**Arabidopsis thaliana CSP41A Chloroplast stem-loop binding protein of 41 kDa a, chloroplastic**

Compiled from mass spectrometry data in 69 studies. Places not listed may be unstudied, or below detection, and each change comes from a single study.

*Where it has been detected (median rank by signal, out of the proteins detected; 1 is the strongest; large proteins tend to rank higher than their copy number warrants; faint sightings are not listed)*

leaf	no. 110 of 2100 (17 studies, middle half 76 to 190)
rosette	no. 150 of 2500 (5 studies, 33 to 270)
whole plant	no. 230 of 4600 (5 studies, 83 to 770)
shoot	no. 260 of 4100 (6 studies, 76 to 4300)
seedling (Arabidopsis thaliana with Actinacidiphila cocklensis)	no. 240 of 2400 (1 study)
leaf epidermis (Arabidopsis thaliana with Fusarium graminearum)	no. 300 of 3600 (1 study)
seedling (Arabidopsis thaliana with Actinacidiphila bryophytorum)	no. 250 of 2400 (1 study)
seedling	no. 320 of 3800 (19 studies, middle half 110 to 650)
leaf epidermis	no. 420 of 3700 (1 study)
mature pollen	no. 2500 of 3700 (1 study)
cell suspension culture	no. 3300 of 4800 (1 study)
seed	no. 4800 of 7800 (1 study)

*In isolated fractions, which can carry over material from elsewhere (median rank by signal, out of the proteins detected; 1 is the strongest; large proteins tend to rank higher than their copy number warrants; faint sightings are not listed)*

leaf apoplast, apoplastic fluid	no. 69 of 1800 (1 study)
leaf, chloroplasts	no. 92 of 1400 (1 study)
leaf apoplast, apoplastic fluid (Arabidopsis thaliana with Albugo candida)	no. 130 of 2000 (1 study)
leaf apoplast, apoplastic fluid (Arabidopsis thaliana with Albugo laibachii)	no. 140 of 2000 (1 study)
leaf, ammonium sulfate fraction	no. 160 of 1300 (1 study)
cotyledon, soluble fraction	no. 200 of 1800 (1 study)
leaf, cell wall	no. 230 of 2300 (1 study)
shoot, thylakoids	no. 250 of 2600 (1 study)
leaf, apoplastic fluid	no. 180 of 1300 (1 study)
rosette, apoplast	no. 160 of 820 (1 study)
leaf, membranes	no. 300 of 2000 (2 studies, 250 to 350)
leaf nuclei, nuclear extract	no. 420 of 1600 (1 study)
chloroplasts	no. 1000 of 3700 (1 study)
cell suspension culture, soluble fraction	no. 1700 of 6000 (1 study)

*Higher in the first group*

whole seedlings of Arabidopsis thaliana Col-0 grown 3 days in the dark | 24 h white light vs 0 h (etiolated) | 2.2× (n=3)
whole seedlings of Arabidopsis thaliana Col-0 grown 3 days in the dark | 48 h white light vs 0 h (etiolated) | 3.2× (n=3)
whole seedlings of Arabidopsis thaliana Col-0 grown 3 days in the dark | 72 h white light vs 0 h (etiolated) | 6.1× (n=3)
whole seedlings of Arabidopsis thaliana Col-0 grown 3 days in the dark | 96 h white light vs 0 h (etiolated) | 6.3× (n=3)
Arabidopsis thaliana cell suspension cultures | light-grown vs dark-grown | 12× (n=4)

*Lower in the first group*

chromatin-enriched fraction of 5-day-old etiolated Arabidopsis thaliana al6 mutant seedling shoots | jasmonic acid vs control medium | quantified only in al6 control (n=3)
rosette leaves of hydroponically grown Arabidopsis thaliana Col-0 plants | simultaneous copper and iron deficiency vs control | 1.7× (n=4)
leaves of 28-day-old Arabidopsis thaliana plants | pNHP1 line vs wild type | 1.7× (n=3)
leaves of 28-day-old Arabidopsis thaliana plants | pNHP2 line vs wild type | 1.7× (n=3)
seeds of Arabidopsis thaliana accession Cvi-0 | imbibed (48 h) vs after-ripened seeds, monosomal fraction | 3.1× (n=3)
seedlings of Arabidopsis thaliana Col-0 | gun1-101 clpc1 double mutant (20 days) vs wild type (11 days) | 1.9× (n=3)
3-day-old Arabidopsis thaliana seedlings | bpg2 mutant with heterozygous uS10c deletion vs wild type | 2.3× (n=3)
seedlings of Arabidopsis thaliana Col-0 | 150 mM NaCl for 2 days vs untreated, in Col-0 | 1.8× (n=3)
6-day-old Arabidopsis thaliana Col-0 seedlings | lincomycin vs untreated, in Col-0 | 77× (n=3)
6-day-old Arabidopsis thaliana gun1-102 mutant seedlings | lincomycin vs untreated, in gun1-102 mutant | 65× (n=3)
whole Arabidopsis thaliana plants | var1-1 mutant vs wild type, at 22 °C | 1.5× (n=3)
whole Arabidopsis thaliana plants | var1-1 mutant vs wild type, under cold stress at 12 °C | 3.2× (n=3)
shoots of 14-day-old Arabidopsis thaliana seedlings grown on MS Gelzan plates | proUBQ10::sfGFP-MfnG (OMY-producing) vs wild type | 1.8× (n=3)
Arabidopsis thaliana Col-0 plants | nitrogen starvation vs control with nitrogen | 2.2× (n=4)
Arabidopsis thaliana plants | nitrogen starvation vs control with nitrogen, in atg5 knockout | 4.4× (n=4)
Arabidopsis thaliana plants | nitrogen starvation vs control with nitrogen, in atg7 knockout | 4.3× (n=4)
Arabidopsis thaliana plants | nitrogen starvation vs control with nitrogen, in atg8 nine-gene mutant | 3.7× (n=4)

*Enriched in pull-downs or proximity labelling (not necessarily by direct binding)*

shoots of 3-week-old Arabidopsis thaliana seedlings | 5PCP-InsP5 bead pull-down vs control beads | 3.7× (n=2)